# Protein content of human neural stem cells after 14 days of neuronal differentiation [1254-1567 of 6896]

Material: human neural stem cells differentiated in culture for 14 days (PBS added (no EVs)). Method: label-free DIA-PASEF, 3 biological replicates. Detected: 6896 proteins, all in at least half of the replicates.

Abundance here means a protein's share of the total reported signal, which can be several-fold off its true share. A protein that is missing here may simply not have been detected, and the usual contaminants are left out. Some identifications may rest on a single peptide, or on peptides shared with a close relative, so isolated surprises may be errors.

| symbol | description | abundance (ppm) |
| --- | --- | --- |
| PRPF40A | Pre-mRNA-processing factor 40 homolog A | 130 |
| SEC13 | Protein SEC13 homolog | 130 |
| RECQL | ATP-dependent DNA helicase Q1 | 130 |
| PDCD5 | Programmed cell death protein 5 | 130 |
| RPL31 | Large ribosomal subunit protein eL31 | 130 |
| MCM4 | DNA replication licensing factor MCM4 | 130 |
| BIN1 | Myc box-dependent-interacting protein 1 | 130 |
| IER3IP1 | Immediate early response 3-interacting protein 1 | 130 |
| ETHE1 | Persulfide dioxygenase ETHE1, mitochondrial | 130 |
| DHRS7 | Dehydrogenase/reductase SDR family member 7 | 130 |
| SART1 | U4/U6.U5 tri-snRNP-associated protein 1 | 130 |
| RPL36AL | Ribosomal protein eL42-like | 130 |
| LSM12 | Protein LSM12 | 130 |
| NDUFB8 | NADH dehydrogenase [ubiquinone] 1 beta subcomplex subunit 8, mitochondrial | 130 |
| DHCR7 | 7-dehydrocholesterol reductase | 130 |
| RRM1 | Ribonucleoside-diphosphate reductase large subunit | 130 |
| IVD | Isovaleryl-CoA dehydrogenase, mitochondrial | 130 |
| POU3F2 | POU domain, class 3, transcription factor 2 | 130 |
| EIF2B1 | Translation initiation factor eIF2B subunit alpha | 130 |
| KIF21A | Kinesin-like protein KIF21A | 130 |
| FLOT1 | Flotillin-1 | 130 |
| EIF3L | Eukaryotic translation initiation factor 3 subunit L | 130 |
| BZW2 | eIF5-mimic protein 1 | 130 |
| BLVRA | Biliverdin reductase A | 130 |
| AARSD1 | Alanyl-tRNA editing protein Aarsd1 | 130 |
| NANS | N-acetylneuraminate-9-phosphate synthase | 130 |
| IST1 | IST1 homolog | 130 |
| TMX4 | Thioredoxin-related transmembrane protein 4 | 130 |
| NCOA5 | Nuclear receptor coactivator 5 | 130 |
| STX1B | Syntaxin-1B | 130 |
| RNPS1 | RNA-binding protein with serine-rich domain 1 | 130 |
| PRRT2 | Proline-rich transmembrane protein 2 | 130 |
| CARM1 | Histone-arginine methyltransferase CARM1 | 130 |
| HP1BP3 | Heterochromatin protein 1-binding protein 3 | 130 |
| RNMT | mRNA cap guanine-N(7) methyltransferase | 130 |
| RDH11 | Retinol dehydrogenase 11 | 130 |
| DPF2 | Zinc finger protein ubi-d4 | 130 |
| LONP1 | Lon protease homolog, mitochondrial | 130 |
| PRPF38A | Pre-mRNA-splicing factor 38A | 130 |
| CUL5 | Cullin-5 | 130 |
| PLIN3 | Perilipin-3 | 130 |
| SDHA | Succinate dehydrogenase [ubiquinone] flavoprotein subunit, mitochondrial | 130 |
| SERINC1 | Serine incorporator 1 | 130 |
| AIMP1 | Aminoacyl tRNA synthase complex-interacting multifunctional protein 1 | 130 |
| VBP1 | Prefoldin subunit 3 | 130 |
| PBDC1 | Protein PBDC1 | 130 |
| RAD23A | UV excision repair protein RAD23 homolog A | 130 |
| TRA2A | Transformer-2 protein homolog alpha | 130 |
| ABCE1 | ATP-binding cassette sub-family E member 1 | 130 |
| MMAB | Corrinoid adenosyltransferase MMAB | 130 |
| PDLIM5 | PDZ and LIM domain protein 5 | 130 |
| AGPAT1 | 1-acyl-sn-glycerol-3-phosphate acyltransferase alpha | 130 |
| SFXN3 | Sideroflexin-3 | 130 |
| ZYX | Zyxin | 130 |
| PLXNA1 | Plexin-A1 | 130 |
| NDUFV2 | NADH dehydrogenase [ubiquinone] flavoprotein 2, mitochondrial | 130 |
| NAPB | Beta-soluble NSF attachment protein | 130 |
| APEH | Acylamino-acid-releasing enzyme | 130 |
| MYO18A | Unconventional myosin-XVIIIa | 130 |
| ACOT13 | Acyl-coenzyme A thioesterase 13 | 130 |
| ATP5MK | ATP synthase F(0) complex subunit k, mitochondrial | 130 |
| POLR2E | DNA-directed RNA polymerases I, II, and III subunit RPABC1 | 130 |
| ATP2B1 | Plasma membrane calcium-transporting ATPase 1 | 120 |
| SELENOH | Selenoprotein H | 120 |
| ERO1A | ERO1-like protein alpha | 120 |
| YARS1 | Tyrosine--tRNA ligase, cytoplasmic | 120 |
| WDR5 | WD repeat-containing protein 5 | 120 |
| DCC | Netrin receptor DCC | 120 |
| DTD1 | D-aminoacyl-tRNA deacylase 1 | 120 |
| MAP6 | Microtubule-associated protein 6 | 120 |
| VKORC1 | Vitamin K epoxide reductase complex subunit 1 | 120 |
| PPAT | Amidophosphoribosyltransferase | 120 |
| PLPBP | Pyridoxal phosphate homeostasis protein | 120 |
| UBFD1 | Ubiquitin domain-containing protein UBFD1 | 120 |
| PGAM5 | Serine/threonine-protein phosphatase PGAM5, mitochondrial | 120 |
| GSTM3 | Glutathione S-transferase Mu 3 | 120 |
| UFD1 | Ubiquitin recognition factor in ER-associated degradation protein 1 | 120 |
| PSMB3 | Proteasome subunit beta type-3 | 120 |
| MAGED2 | Melanoma-associated antigen D2 | 120 |
| DCTN6 | Dynactin subunit 6 | 120 |
| WARS1 | Tryptophan--tRNA ligase, cytoplasmic | 120 |
| EIF3I | Eukaryotic translation initiation factor 3 subunit I | 120 |
| NUCB1 | Nucleobindin-1 | 120 |
| SMU1 | WD40 repeat-containing protein SMU1 | 120 |
| NDUFS7 | NADH dehydrogenase [ubiquinone] iron-sulfur protein 7, mitochondrial | 120 |
| SCRIB | Protein scribble homolog | 120 |
| DCTN5 | Dynactin subunit 5 | 120 |
| CLASP1 | CLIP-associating protein 1 | 120 |
| HMGN1 | Non-histone chromosomal protein HMG-14 | 120 |
| GSR | Glutathione reductase, mitochondrial | 120 |
| AIP | AH receptor-interacting protein | 120 |
| CSNK2A1 | Casein kinase II subunit alpha | 120 |
| CHAMP1 | Chromosome alignment-maintaining phosphoprotein 1 | 120 |
| CMPK1 | UMP-CMP kinase | 120 |
| SF3A2 | Splicing factor 3A subunit 2 | 120 |
| LAP3 | Cytosol aminopeptidase | 120 |
| ACSL3 | Fatty acid CoA ligase Acsl3 | 120 |
| ERG28 | Ergosterol biosynthetic protein 28 homolog | 120 |
| PRKAR2B | cAMP-dependent protein kinase type II-beta regulatory subunit | 120 |
| CLASP2 | CLIP-associating protein 2 | 120 |
| HDGFL3 | Hepatoma-derived growth factor-related protein 3 | 120 |
| GAA | Lysosomal alpha-glucosidase | 120 |
| NDUFA2 | NADH dehydrogenase [ubiquinone] 1 alpha subcomplex subunit 2 | 120 |
| AFG3L2 | Mitochondrial inner membrane m-AAA protease component AFG3L2 | 120 |
| MAPRE2 | Microtubule-associated protein RP/EB family member 2 | 120 |
| TIMM50 | Mitochondrial import inner membrane translocase subunit TIM50 | 120 |
| TPD52L2 | Tumor protein D54 | 120 |
| PTPN11 | Tyrosine-protein phosphatase non-receptor type 11 | 120 |
| LAMC1 | Laminin subunit gamma-1 | 120 |
| UBTF | Nucleolar transcription factor 1 | 120 |
| RAB9A | Ras-related protein Rab-9A | 120 |
| NAGK | N-acetyl-D-glucosamine kinase | 120 |
| SLC25A12 | Electrogenic aspartate/glutamate antiporter SLC25A12, mitochondrial | 120 |
| STX12 | Syntaxin-12 | 120 |
| QDPR | Dihydropteridine reductase | 120 |
| KYAT3 | Kynurenine--oxoglutarate transaminase 3 | 120 |
| HSBP1 | Heat shock factor-binding protein 1 | 120 |
| PLXNB2 | Plexin-B2 | 120 |
| SSBP3 | Single-stranded DNA-binding protein 3 | 120 |
| HMGA2 | High mobility group protein HMGI-C | 120 |
| CUL3 | Cullin-3 | 120 |
| NDRG4 | Protein NDRG4 | 120 |
| SUMO1 | Small ubiquitin-related modifier 1 | 120 |
| EPB41L2 | Band 4.1-like protein 2 | 120 |
| SSR4 | Translocon-associated protein subunit delta | 120 |
| CHORDC1 | Cysteine and histidine-rich domain-containing protein 1 | 120 |
| COPG2 | Coatomer subunit gamma-2 | 120 |
| ACSL4 | Long-chain-fatty-acid--CoA ligase 4 | 120 |
| TMED5 | Transmembrane emp24 domain-containing protein 5 | 120 |
| UPF1 | Regulator of nonsense transcripts 1 | 120 |
| TSFM | Elongation factor Ts, mitochondrial | 120 |
| PSMD9 | 26S proteasome non-ATPase regulatory subunit 9 | 120 |
| SPTBN2 | Spectrin beta chain, non-erythrocytic 2 | 120 |
| COPS3 | COP9 signalosome complex subunit 3 | 120 |
| RBM17 | Splicing factor 45 | 120 |
| KLC4 | Kinesin light chain 4 | 120 |
| PREP | Prolyl endopeptidase | 120 |
| GMFB | Glia maturation factor beta | 120 |
| GLB1 | Beta-galactosidase | 120 |
| GDAP1L1 | Ganglioside-induced differentiation-associated protein 1-like 1 | 120 |
| EIF5B | Eukaryotic translation initiation factor 5B | 120 |
| EIF4G1 | Eukaryotic translation initiation factor 4 gamma 1 | 120 |
| ABCD3 | ATP-binding cassette sub-family D member 3 | 120 |
| GNA11 | Guanine nucleotide-binding protein subunit alpha-11 | 120 |
| MAP4K4 | Mitogen-activated protein kinase kinase kinase kinase 4 | 120 |
| MACF1 | Microtubule-actin cross-linking factor 1, isoforms 1/2/3/4/5 | 120 |
| RAB2B | Ras-related protein Rab-2B | 120 |
| CORO1A | Coronin-1A | 120 |
| U2SURP | U2 snRNP-associated SURP motif-containing protein | 120 |
| JAM3 | Junctional adhesion molecule C | 120 |
| ARPC5L | Actin-related protein 2/3 complex subunit 5-like protein | 120 |
| PRKACA | cAMP-dependent protein kinase catalytic subunit alpha | 120 |
| NMT1 | Glycylpeptide N-tetradecanoyltransferase 1 | 110 |
| EDC4 | Enhancer of mRNA-decapping protein 4 | 110 |
| PACS1 | Phosphofurin acidic cluster sorting protein 1 | 110 |
| CDK11B | Cyclin-dependent kinase 11B | 110 |
| SPAG9 | C-Jun-amino-terminal kinase-interacting protein 4 | 110 |
| NBEA | Neurobeachin | 110 |
| SMARCC1 | SWI/SNF complex subunit SMARCC1 | 110 |
| GTF3C5 | General transcription factor 3C polypeptide 5 | 110 |
| VPS4A | Vacuolar protein sorting-associated protein 4A | 110 |
| FDXR | NADPH:adrenodoxin oxidoreductase, mitochondrial | 110 |
| SEPHS1 | Selenide, water dikinase 1 | 110 |
| MPDU1 | Mannose-P-dolichol utilization defect 1 protein | 110 |
| ZNF638 | Zinc finger protein 638 | 110 |
| ANKFY1 | Rabankyrin-5 | 110 |
| PLCG1 | 1-phosphatidylinositol 4,5-bisphosphate phosphodiesterase gamma-1 | 110 |
| NDUFA3 | NADH dehydrogenase [ubiquinone] 1 alpha subcomplex subunit 3 | 110 |
| CRB2 | Protein crumbs homolog 2 | 110 |
| ATXN7L3B | Ataxin-7-like protein 3B | 110 |
| C11orf68 | UPF0696 protein C11orf68 | 110 |
| ACSS2 | Acetyl-coenzyme A synthetase, cytoplasmic | 110 |
| MRPS18A | Large ribosomal subunit protein mL66 | 110 |
| ACAD9 | Complex I assembly factor ACAD9, mitochondrial | 110 |
| NUP210 | Nuclear pore membrane glycoprotein 210 | 110 |
| WDR18 | WD repeat-containing protein 18 | 110 |
| PIP4K2B | Phosphatidylinositol 5-phosphate 4-kinase type-2 beta | 110 |
| PLCD1 | 1-phosphatidylinositol 4,5-bisphosphate phosphodiesterase delta-1 | 110 |
| RBFOX2 | RNA binding protein fox-1 homolog 2 | 110 |
| MAVS | Mitochondrial antiviral-signaling protein | 110 |
| ITPA | Inosine triphosphate pyrophosphatase | 110 |
| AASDHPPT | L-aminoadipate-semialdehyde dehydrogenase-phosphopantetheinyl transferase | 110 |
| SMC4 | Structural maintenance of chromosomes protein 4 | 110 |
| TBCD | Tubulin-specific chaperone D | 110 |
| FARSB | Phenylalanine--tRNA ligase beta subunit | 110 |
| ZNF512 | Zinc finger protein 512 | 110 |
| PLAA | Phospholipase A-2-activating protein | 110 |
| MTPN | Myotrophin | 110 |
| GTF2F2 | General transcription factor IIF subunit 2 | 110 |
| RBM26 | RNA-binding protein 26 | 110 |
| PIN1 | Peptidyl-prolyl cis-trans isomerase NIMA-interacting 1 | 110 |
| DNAJB1 | DnaJ homolog subfamily B member 1 | 110 |
| CAD | Multifunctional protein CAD | 110 |
| RPA3 | Replication protein A 14 kDa subunit | 110 |
| MGST2 | Microsomal glutathione S-transferase 2 | 110 |
| MSH2 | DNA mismatch repair protein Msh2 | 110 |
| GAR1 | H/ACA ribonucleoprotein complex subunit 1 | 110 |
| COPS4 | COP9 signalosome complex subunit 4 | 110 |
| PRDX4 | Peroxiredoxin-4 | 110 |
| CASP3 | Caspase-3 | 110 |
| EXOC7 | Exocyst complex component 7 | 110 |
| SMARCD1 | SWI/SNF-related matrix-associated actin-dependent regulator of chromatin subfamily D member 1 | 110 |
| SRGAP3 | SLIT-ROBO Rho GTPase-activating protein 3 | 110 |
| SLAIN2 | SLAIN motif-containing protein 2 | 110 |
| ZFR | Zinc finger RNA-binding protein | 110 |
| MTCL3 | Microtubule cross-linking factor 3 | 110 |
| RHEB | GTP-binding protein Rheb | 110 |
| TRIR | Telomerase RNA component interacting RNase | 110 |
| NDUFB11 | NADH dehydrogenase [ubiquinone] 1 beta subcomplex subunit 11, mitochondrial | 110 |
| EXOSC3 | Exosome complex component RRP40 | 110 |
| IDH3A | Isocitrate dehydrogenase [NAD] subunit alpha, mitochondrial | 110 |
| TMEM11 | Transmembrane protein 11, mitochondrial | 110 |
| ELOC | Elongin-C | 110 |
| SLC3A2 | Amino acid transporter heavy chain SLC3A2 | 110 |
| COPG1 | Coatomer subunit gamma-1 | 110 |
| SUN2 | SUN domain-containing protein 2 | 110 |
| CTSA | Lysosomal protective protein | 110 |
| AGPS | Alkyldihydroxyacetonephosphate synthase, peroxisomal | 110 |
| CFAP20 | Cilia- and flagella-associated protein 20 | 110 |
| EIF4B | Eukaryotic translation initiation factor 4B | 110 |
| ADK | Adenosine kinase | 110 |
| COPS2 | COP9 signalosome complex subunit 2 | 110 |
| TERF2IP | Telomeric repeat-binding factor 2-interacting protein 1 | 110 |
| NOVA2 | RNA-binding protein Nova-2 | 110 |
| SSR3 | Translocon-associated protein subunit gamma | 110 |
| SRP68 | Signal recognition particle subunit SRP68 | 110 |
| CLNS1A | Methylosome subunit pICln | 110 |
| TRMT112 | Multifunctional methyltransferase subunit TRM112-like protein | 110 |
| CSTF2 | Cleavage stimulation factor subunit 2 | 110 |
| SEC24C | Protein transport protein Sec24C | 110 |
| TTC1 | Tetratricopeptide repeat protein 1 | 110 |
| RALYL | RNA-binding Raly-like protein | 110 |
| ZFPL1 | Zinc finger protein-like 1 | 110 |
| ALDH1B1 | Aldehyde dehydrogenase X, mitochondrial | 110 |
| ARID1A | AT-rich interactive domain-containing protein 1A | 110 |
| SF3B4 | Splicing factor 3B subunit 4 | 110 |
| AASS | Alpha-aminoadipic semialdehyde synthase, mitochondrial | 110 |
| AKAP12 | A-kinase anchor protein 12 | 110 |
| PRPSAP2 | Phosphoribosyl pyrophosphate synthase-associated protein 2 | 110 |
| HSDL2 | Hydroxysteroid dehydrogenase-like protein 2 | 110 |
| RBX1 | E3 ubiquitin-protein ligase RBX1 | 110 |
| LUC7L3 | Luc7-like protein 3 | 110 |
| ARVCF | Splicing regulator ARVCF | 110 |
| ZNF326 | DBIRD complex subunit ZNF326 | 110 |
| GSTM2 | Glutathione S-transferase Mu 2 | 110 |
| RAB3D | Ras-related protein Rab-3D | 110 |
| SF3B6 | Splicing factor 3B subunit 6 | 110 |
| PON2 | Serum paraoxonase/arylesterase 2 | 110 |
| NDUFA9 | NADH dehydrogenase [ubiquinone] 1 alpha subcomplex subunit 9, mitochondrial | 110 |
| CADM3 | Cell adhesion molecule 3 | 100 |
| PFDN5 | Prefoldin subunit 5 | 100 |
| STARD3NL | STARD3 N-terminal-like protein | 100 |
| PPID | Peptidyl-prolyl cis-trans isomerase D | 100 |
| GNG4 | Guanine nucleotide-binding protein G(I)/G(S)/G(O) subunit gamma-4 | 100 |
| MYO5A | Unconventional myosin-Va | 100 |
| VPS25 | Vacuolar protein-sorting-associated protein 25 | 100 |
| PGP | Glycerol-3-phosphate phosphatase | 100 |
| THUMPD1 | THUMP domain-containing protein 1 | 100 |
| RMDN3 | Regulator of microtubule dynamics protein 3 | 100 |
| SNRPB2 | U2 small nuclear ribonucleoprotein B'' | 100 |
| PYM1 | Partner of Y14 and mago | 100 |
| MAP2K6 | Dual specificity mitogen-activated protein kinase kinase 6 | 100 |
| VAPB | Vesicle-associated membrane protein-associated protein B/C | 100 |
| NPLOC4 | Nuclear protein localization protein 4 homolog | 100 |
| CDK9 | Cyclin-dependent kinase 9 | 100 |
| CAMKV | CaM kinase-like vesicle-associated protein | 100 |
| EHD1 | EH domain-containing protein 1 | 100 |
| SBF1 | Myotubularin-related protein 5 | 100 |
| PTRHD1 | Putative peptidyl-tRNA hydrolase PTRHD1 | 100 |
| RPL34 | Large ribosomal subunit protein eL34 | 100 |
| YKT6 | Synaptobrevin homolog YKT6 | 100 |
| PCCA | Propionyl-CoA carboxylase alpha chain, mitochondrial | 100 |
| TRMT10C | tRNA methyltransferase 10 homolog C | 100 |
| SRP54 | Signal recognition particle subunit SRP54 | 100 |
| MAGI1 | Membrane-associated guanylate kinase, WW and PDZ domain-containing protein 1 | 100 |
| PRPF31 | U4/U6 small nuclear ribonucleoprotein Prp31 | 100 |
| SORT1 | Sortilin | 100 |
| ABI1 | Abl interactor 1 | 100 |
| RAD21 | Double-strand-break repair protein rad21 homolog | 100 |
| PPP2R2A | Serine/threonine-protein phosphatase 2A 55 kDa regulatory subunit B alpha isoform | 100 |
| GAMT | Guanidinoacetate N-methyltransferase | 100 |
| SH3GLB1 | Endophilin-B1 | 100 |
| FLOT2 | Flotillin-2 | 100 |
| CCDC6 | Coiled-coil domain-containing protein 6 | 100 |
| NRM | Nurim | 100 |
| NFASC | Neurofascin | 100 |
| MOB1B/MOB1A | MOB kinase activator 1B | 100 |
| MAP1A | Microtubule-associated protein 1A | 100 |
| COPS6 | COP9 signalosome complex subunit 6 | 100 |
| PSMA2 | Proteasome subunit alpha type-2 | 100 |
| ATXN2L | Ataxin-2-like protein | 100 |
| TMEM33 | Transmembrane protein 33 | 100 |
| RAP2B | Ras-related protein Rap-2b | 100 |
| NDUFB1 | NADH dehydrogenase [ubiquinone] 1 beta subcomplex subunit 1 | 100 |
| POGZ | Pogo transposable element with ZNF domain | 100 |
| XXYLT1 | Xyloside xylosyltransferase 1 | 100 |
| CADM2 | Cell adhesion molecule 2 | 100 |
| SH3BP4 | SH3 domain-binding protein 4 | 100 |
| PPP1R9B | Neurabin-2 | 100 |
| SRSF10 | Serine/arginine-rich splicing factor 10 | 100 |
| EDF1 | Endothelial differentiation-related factor 1 | 100 |
| HDGFL2 | Hepatoma-derived growth factor-related protein 2 | 100 |
| NUDCD1 | NudC domain-containing protein 1 | 100 |
| CENPH | Centromere protein H | 100 |
| NAPG | Gamma-soluble NSF attachment protein | 100 |
| NEDD4L | E3 ubiquitin-protein ligase NEDD4-like | 100 |
| ALDH4A1 | Delta-1-pyrroline-5-carboxylate dehydrogenase, mitochondrial | 100 |
| DENR | Density-regulated protein | 99 |
| SNW1 | SNW domain-containing protein 1 | 99 |
| TRAPPC3 | Trafficking protein particle complex subunit 3 | 99 |
| PFDN4 | Prefoldin subunit 4 | 99 |
| DUT | Deoxyuridine 5'-triphosphate nucleotidohydrolase, mitochondrial | 99 |
| TSC22D1 | TSC22 domain family protein 1 | 99 |
| ATP2B4 | Plasma membrane calcium-transporting ATPase 4 | 99 |